# GSTO1, Glutathione-dependent dehydroascorbate reductase, Oryctolagus cuniculus

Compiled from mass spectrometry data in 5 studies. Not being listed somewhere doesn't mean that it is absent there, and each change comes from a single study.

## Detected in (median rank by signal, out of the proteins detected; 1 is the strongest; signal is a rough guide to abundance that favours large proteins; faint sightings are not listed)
- liver (Oryctolagus cuniculus with Rabbit haemorrhagic disease virus) | rank 49 of 1200 (1 study)
- liver | rank 67 of 800 (3 studies, 41 to 70)
- heart left ventricle | rank 360 of 4300 (1 study)
- seminal plasma | rank 140 of 460 (1 study)